Klrg2 (Killer cell lectin-like receptor subfamily G member 2), Mus musculus [Q3UM83]

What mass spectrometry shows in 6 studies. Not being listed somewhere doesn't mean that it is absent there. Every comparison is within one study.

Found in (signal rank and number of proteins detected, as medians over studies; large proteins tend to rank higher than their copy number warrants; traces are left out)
• pancreatic cancer cells — #1500 of 7100 (1 study)
• BMA3.1A7 cells — #3900 of 5500 (1 study)
• podocytes — #4700 of 7400 (1 study)

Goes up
• mouse embryonic fibroblasts and early iPSC colonies during reprogramming with Yamanaka factors | day 3 vs day 0 of reprogramming, CYLD-deficient | 5.6x (n=3)

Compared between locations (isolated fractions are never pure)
• extracellular vesicles from mouse 4T1 breast cancer cells | MoVes vs small EVs | 1.6x higher (n=3)

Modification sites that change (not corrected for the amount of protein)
• Y59 phosphotyrosine (Q3UM83): mouse NMuMG mammary epithelial cells stably expressing the indicated construct | Fgfr2 lacking exon 18 vs full-length Fgfr2 | 2.2x lower (n=3)